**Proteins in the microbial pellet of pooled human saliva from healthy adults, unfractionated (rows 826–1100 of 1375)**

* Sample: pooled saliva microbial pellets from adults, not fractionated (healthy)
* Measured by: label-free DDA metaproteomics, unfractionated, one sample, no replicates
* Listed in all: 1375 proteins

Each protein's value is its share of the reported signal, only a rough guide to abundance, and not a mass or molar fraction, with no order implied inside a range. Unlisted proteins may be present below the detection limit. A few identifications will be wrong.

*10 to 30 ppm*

| Gene or accession | Protein |
| --- | --- |
| ABI1 | Abl interactor 1 |
| ACTR1A | Alpha-centractin |
| AMBP | Protein AMBP |
| ANXA8 | Annexin A8 |
| APOH | Beta-2-glycoprotein 1 |
| ARG1 | Arginase-1 |
| ASAH1 | Acid ceramidase |
| CAST | Calpastatin |
| CPNE2 | Copine-2 |
| DBNL | Drebrin-like protein |
| EVI2B | Protein EVI2B |
| EVPL | Envoplakin |
| FASN | Fatty acid synthase |
| FMOD | Fibromodulin |
| FN1 | Fibronectin |
| FTH1 | Ferritin heavy chain |
| GLUL | Glutamine synthetase |
| HK1 | Hexokinase-1 |
| HPX | Hemopexin |
| ITGAL | Integrin alpha-L |
| ITGAX | Integrin alpha-X |
| KLK11 | Kallikrein-11 |
| KRAS | GTPase KRas |
| KRT15 | Keratin, type I cytoskeletal 15 |
| KRT34 | Keratin, type I cuticular Ha4 |
| LGALS1 | Galectin-1 |
| LMNA | Prelamin-A/C |
| MUC21 | Mucin-21 |
| NCSTN | Nicastrin |
| PEF1 | Peflin |
| PLS3 | Plastin-3 |
| PML | Protein PML |
| PRSS27 | Serine protease 27 |
| RUVBL1 | RuvB-like 1 |
| SEPTIN6 | Septin-6 |
| SEQF1016_00238 | 30S ribosomal protein S10 |
| SEQF1033_00036 | Elongation factor Tu |
| SEQF1039_00163 | Vegetative protein 296 |
| SEQF1059_00216 | 50S ribosomal protein L15 |
| SEQF1059_00405 | Elongation factor P |
| SEQF1059_01208 | NADP-specific glutamate dehydrogenase |
| SEQF1068_00095 | D-methionine-binding lipoprotein MetQ |
| SEQF1069_01866 | 30S ribosomal protein S13 |
| SEQF1100_00896 | Succinate--CoA ligase |
| SEQF1100_01407 | Acetate kinase |
| SEQF1100_01973 | 50S ribosomal protein L22 |
| SEQF1142_00319 | hypothetical protein |
| SEQF1142_01264 | Elongation factor P |
| SEQF1159_00992 | 50S ribosomal protein L2 |
| SEQF1159_01003 | 30S ribosomal protein S8 |
| SEQF1159_01280 | Flavodoxin |
| SEQF1160_01730 | Heme-binding protein A |
| SEQF1165_00128 | Ketol-acid reductoisomerase (NADP(+)) |
| SEQF1165_00893 | DNA-directed RNA polymerase subunit alpha |
| SEQF1165_01959 | Cell division protein FtsZ |
| SEQF1175_00930 | Outer membrane protein class 4 |
| SEQF1177_00422 | putative peroxiredoxin |
| SEQF1195_00985 | 50S ribosomal protein L15 |
| SEQF1264_00844 | 50S ribosomal protein L23 |
| SEQF1264_01069 | Outer membrane protein class 4 |
| SEQF1287_00316 | Phosphoglycerate kinase |
| SEQF1287_02013 | Enolase |
| SEQF1366_01962 | Fructose-bisphosphate aldolase |
| SEQF1367_00429 | 50S ribosomal protein L21 |
| SEQF1388_01321 | Pyridoxal 5-phosphate synthase subunit PdxS |
| SEQF1388_01440 | Bifunctional protein PutA |
| SEQF1393_01277 | NAD-specific glutamate dehydrogenase |
| SEQF1393_01497 | Elongation factor Tu |
| SEQF1393_01571 | 2-aminoadipate transaminase |
| SEQF1452_01035 | TonB-dependent receptor SusC |
| SEQF1527_00351 | DNA-directed RNA polymerase subunit beta |
| SEQF1598_00018 | Bifunctional PGK/TIM |
| SEQF1598_00053 | Alkyl hydroperoxide reductase subunit C |
| SEQF1598_01051 | Methylmalonyl-CoA mutase |
| SEQF1598_01113 | 10 kDa chaperonin |
| SEQF1598_01489 | Methylmalonyl-CoA carboxyltransferase 5S subunit |
| SEQF1598_01722 | Chemotaxis protein CheA |
| SEQF1598_01771 | L(+)-tartrate dehydratase subunit alpha |
| SEQF1598_01774 | Fumarate reductase flavoprotein subunit |
| SEQF1598_02235 | Fructose-bisphosphate aldolase class 1 |
| SEQF1604_01614 | Major outer membrane protein P.IB |
| SEQF1607_00709 | D-galactose-binding periplasmic protein |
| SEQF1607_00789 | Autoinducer 2-binding protein LsrB |
| SEQF1607_01679 | Glyceraldehyde-3-phosphate dehydrogenase |
| SEQF1607_01752 | 30S ribosomal protein S1 |
| SEQF1607_02003 | 60 kDa chaperonin |
| SEQF1610_00177 | Putative flagellar filament outer layer-like protein |
| SEQF1616_00512 | 50S ribosomal protein L5 |
| SEQF1616_01866 | Methylmalonyl-CoA mutase |
| SEQF1618_00080 | PTS system mannose-specific EIID component |
| SEQF1647_00088 | Glycogen accumulation regulator GarA |
| SEQF1647_00160 | Aspartate--tRNA(Asp/Asn) ligase |
| SEQF1647_00528 | ATP synthase subunit alpha |
| SEQF1648_00885 | Chaperone protein DnaK |
| SEQF1657_00245 | 3-isopropylmalate dehydrogenase |
| SEQF1657_01417 | UDP-glucose 4-epimerase |
| SEQF1657_02056 | Elongation factor Tu |
| SEQF1658_02948 | Chaperone protein DnaK |
| SEQF1660_00053 | ATP synthase subunit alpha |
| SEQF1673_01661 | Succinyl-CoA:coenzyme A transferase |
| SEQF1673_02010 | Enolase |
| SEQF1685_01225 | Acyl-CoA dehydrogenase, short-chain specific |
| SEQF1685_01498 | S-layer protein SlpA |
| SEQF1685_01501 | S-layer protein SlpA |
| SEQF1690_00550 | DNA-directed RNA polymerase subunit beta |
| SEQF1692_01633 | 50S ribosomal protein L19 |
| SEQF1720_01217 | Propanediol utilization protein PduA |
| SEQF1790_00092 | Outer membrane protein assembly factor BamA |
| SEQF1790_00489 | 2-oxoglutarate dehydrogenase E1 component |
| SEQF1790_00841 | Chaperone protein DnaK |
| SEQF1790_01675 | Elongation factor Ts |
| SEQF1800_01663 | Protein translocase subunit SecA |
| SEQF1848_01413 | Alkaline shock protein 23 |
| SEQF1849_02150 | Trehalose import ATP-binding protein SugC |
| SEQF1849_02509 | Enolase |
| SEQF1887_00125 | Alkyl hydroperoxide reductase subunit C |
| SEQF1887_01876 | Fumarate reductase iron-sulfur subunit |
| SEQF1899_01322 | Fructose-bisphosphate aldolase |
| SEQF1907_00536 | Outer membrane protein 40 |
| SEQF1914_00354 | Elongation factor P |
| SEQF1914_02110 | Chemotaxis protein CheY |
| SEQF1916_01221 | 50S ribosomal protein L20 |
| SEQF1940_00387 | Flagellar filament 31 kDa core protein |
| SEQF1947_01233 | Flagellar filament 31 kDa core protein |
| SEQF1967_00006 | Outer membrane porin protein 32 |
| SEQF1967_00620 | Acyl carrier protein |
| SEQF1967_01820 | Type IV pilus biogenesis and competence protein PilQ |
| SEQF1967_02338 | hypothetical protein |
| SEQF1977_00543 | 60 kDa chaperonin |
| SEQF1986_02307 | DNA-directed RNA polymerase subunit beta |
| SEQF1989_00058 | hypothetical protein |
| SEQF1989_00408 | Succinate--CoA ligase |
| SEQF1989_00444 | Internalin-J |
| SEQF2031_00907 | Oligopeptide-binding protein AppA |
| SEQF2031_01447 | 2,3-bisphosphoglycerate-dependent phosphoglycerate mutase |
| SEQF2071_00092 | Alanine dehydrogenase |
| SEQF2141_00366 | Aconitate hydratase B |
| SEQF2142_01085 | Hemoglobin and hemoglobin-haptoglobin-binding protein |
| SEQF2142_01279 | Vitamin B12-binding protein |
| SEQF2149_01103 | Fructose-bisphosphate aldolase |
| SEQF2197_00466 | Elongation factor G |
| SEQF2197_00472 | 50S ribosomal protein L23 |
| SEQF2197_00488 | 30S ribosomal protein S5 |
| SEQF2197_00502 | 50S ribosomal protein L13 |
| SEQF2197_00736 | Ketol-acid reductoisomerase (NADP(+)) |
| SEQF2197_01410 | Enolase |
| SEQF2215_00771 | Acyl-CoA dehydrogenase |
| SEQF2218_00831 | Acetate kinase |
| SEQF2230_01186 | Enolase |
| SEQF2243_00356 | Pyruvate synthase |
| SEQF2247_01401 | Protein RecA |
| SEQF2337_00127 | 5-methyltetrahydropteroyltriglutamate--homocysteine methyltransferase |
| SEQF2345_01759 | hypothetical protein |
| SEQF2357_00502 | 2-oxoisovalerate dehydrogenase subunit beta |
| SEQF2408_02763 | Serine hydroxymethyltransferase 1 |
| SEQF2408_04189 | Isocitrate lyase |
| SEQF2412_01397 | Enolase |
| SEQF2416_00091 | Outer membrane porin F |
| SEQF2416_00451 | Elongation factor Tu |
| SEQF2424_01707 | DNA-directed RNA polymerase subunit beta |
| SEQF2430_00076 | Dihydrolipoyl dehydrogenase |
| SEQF2430_00157 | Nucleoid-associated protein Lsr2 |
| SEQF2430_00982 | Ribonucleoside-diphosphate reductase subunit beta nrdF2 |
| SEQF2430_01035 | putative pyridine nucleotide-disulfide oxidoreductase RclA |
| SEQF2430_01059 | ATP-dependent Clp protease proteolytic subunit 1 |
| SEQF2430_01136 | Superoxide dismutase |
| SEQF2430_01371 | Ribose-phosphate pyrophosphokinase |
| SEQF2430_01596 | Serine hydroxymethyltransferase 1 |
| SEQF2430_01786 | Fructose-6-phosphate aldolase 1 |
| SEQF2430_01814 | Glutamine--fructose-6-phosphate aminotransferase [isomerizing] |
| SEQF2430_01865 | Aspartate aminotransferase |
| SEQF2430_01923 | Bifunctional protein PutA |
| SEQF2430_02032 | 4-alpha-glucanotransferase |
| SEQF2430_02087 | putative ABC transporter solute-binding protein YclQ |
| SEQF2430_02094 | Acetate kinase |
| SEQF2444_00344 | hypothetical protein |
| SEQF2448_01697 | Glycine reductase complex component B subunits alpha and beta |
| SEQF2450_00092 | 50S ribosomal protein L10 |
| SEQF2450_00388 | 30S ribosomal protein S2 |
| SEQF2450_00501 | Triosephosphate isomerase |
| SEQF2450_00589 | Pyridoxine kinase |
| SEQF2450_00622 | Glucose-6-phosphate isomerase |
| SEQF2450_00694 | Alpha-maltose-1-phosphate synthase |
| SEQF2450_00756 | Phosphoenolpyruvate-protein phosphotransferase |
| SEQF2450_00796 | 1,4-alpha-glucan branching enzyme GlgB |
| SEQF2450_00797 | Maltodextrin phosphorylase |
| SEQF2450_00924 | dTDP-3-amino-3,4,6-trideoxy-alpha-D-glucose transaminase |
| SEQF2450_01081 | Phosphoenolpyruvate carboxykinase |
| SEQF2450_01274 | Minor extracellular protease vpr |
| SEQF2450_01327 | Chaperone protein DnaK |
| SEQF2450_01455 | 30S ribosomal protein S3 |
| SEQF2450_01477 | 50S ribosomal protein L17 |
| SEQF2501_01378 | hypothetical protein |
| SEQF2501_01732 | hypothetical protein |
| SEQF2537_04624 | Elongation factor Tu |
| SEQF2554_01164 | Elongation factor Tu |
| SEQF2563_00067 | Polyribonucleotide nucleotidyltransferase |
| SEQF2564_00821 | 30S ribosomal protein S1 |
| SEQF2626_00780 | Elongation factor Tu |
| SEQF2637_02396 | hypothetical protein |
| SEQF2638_00723 | hypothetical protein |
| SEQF2688_01014 | 50S ribosomal protein L6 |
| SEQF2726_00768 | Glyceraldehyde-3-phosphate dehydrogenase |
| SEQF2733_00838 | 30S ribosomal protein S3 |
| SEQF2734_02363 | 50S ribosomal protein L21 |
| SEQF2738_00058 | hypothetical protein |
| SEQF2743_01175 | Minor fimbrium subunit Mfa1 |
| SEQF2745_01238 | Glyceraldehyde-3-phosphate dehydrogenase 2 |
| SEQF2748_02023 | Glycine reductase complex component B subunit gamma |
| SEQF2752_00236 | PTS system glucitol/sorbitol-specific EIIB component |
| SEQF2752_00673 | Succinate--CoA ligase |
| SEQF2752_02152 | TRAP-T-associated universal stress protein TeaD |
| SEQF2767_00982 | Trehalose import ATP-binding protein SugC |
| SEQF2775_00689 | Outer membrane protein P6 |
| SEQF2777_01059 | putative succinyl-diaminopimelate desuccinylase |
| SEQF2777_01347 | Alkyl hydroperoxide reductase subunit C |
| SEQF2781_01482 | 30S ribosomal protein S9 |
| SEQF2786_01820 | Protein translocase subunit SecA |
| SEQF2790_01223 | 30S ribosomal protein S7 |
| SEQF2805_00166 | Glyceraldehyde-3-phosphate dehydrogenase |
| SEQF2805_01617 | Alanine dehydrogenase |
| SEQF2811_00857 | 30S ribosomal protein S7 |
| SEQF2813_02277 | Propanediol utilization protein PduA |
| SEQF2843_01710 | 34 kDa membrane antigen |
| SEQF2853_00117 | GTP-binding protein TypA/BipA |
| SEQF2854_03161 | ATP synthase subunit alpha |
| SEQF2856_05659 | C-phycocyanin alpha chain |
| SEQF2857_00752 | NAD-specific glutamate dehydrogenase |
| SEQF2863_03309 | Elongation factor Tu |
| SEQF2871_01014 | Elongation factor G |
| SEQF2876_02487 | hypothetical protein |
| SEQF2891_00061 | Adenylosuccinate lyase |
| SEQF2899_00409 | Cysteine synthase |
| SEQF2899_01078 | 30S ribosomal protein S11 |
| SEQF2913_01194 | Phosphoglucomutase |
| SEQF2913_01806 | 30S ribosomal protein S7 |
| SEQF2913_02034 | 50S ribosomal protein L36 |
| SEQF2917_01355 | 30S ribosomal protein S3 |
| SEQF2920_00489 | Formate acetyltransferase |
| SEQF2920_00978 | Fructose-bisphosphate aldolase |
| SEQF2920_01725 | PTS system maltose-specific EIICB component |
| SEQF2922_00003 | DNA-directed RNA polymerase subunit beta |
| SEQF2976_00139 | 50S ribosomal protein L7/L12 |
| SEQF2980_00152 | hypothetical protein |
| SEQF2982_00865 | Outer membrane porin protein |
| SEQF3057_00298 | Hydroxylamine reductase |
| SEQF3057_01071 | hypothetical protein |
| SEQF3060_00378 | Glutamine-binding periplasmic protein |
| SEQF3060_01856 | Glyceraldehyde-3-phosphate dehydrogenase |
| SEQF3060_01894 | Phosphomannomutase/phosphoglucomutase |
| SEQF3060_01895 | Glucose-6-phosphate isomerase |
| SEQF3060_01912 | 1,4-alpha-glucan branching enzyme GlgB |
| SEQF3060_01913 | Glycogen synthase |
| SEQF3060_02085 | Chemotaxis protein CheV |
| SEQF3060_02125 | Alkaline shock protein 23 |
| SEQF3060_02382 | 30S ribosomal protein S2 |
| SEQF3063_02712 | Glucokinase |
| SEQF3074_01139 | Elongation factor Ts |
| SEQF3074_01931 | hypothetical protein |
| SEQF3074_02392 | Glyceraldehyde-3-phosphate dehydrogenase |
| SEQF3090_00944 | Enolase |
| SEQF3095_01994 | 50S ribosomal protein L7/L12 |
| SEQF3096_00020 | Thioredoxin reductase |
| SEQF3096_00475 | GMP synthase [glutamine-hydrolyzing] |
| SEQF3096_00949 | Polyphosphate glucokinase |
| SEQF3096_01104 | putative transcriptional regulatory protein pdtaR |
| SEQF3096_01571 | GTP-binding protein TypA/BipA |
| SEQF3096_01642 | Phosphate acetyltransferase |
| SEQF3096_01819 | Chaperone protein ClpB |
| SERPINF2 | Alpha-2-antiplasmin |
| SET/SETSIP | Protein SET |
| STX7 | Syntaxin-7 |
| TCN1 | Transcobalamin-1 |
| TLR2 | Toll-like receptor 2 |
| TUBB8 | Tubulin beta-8 chain |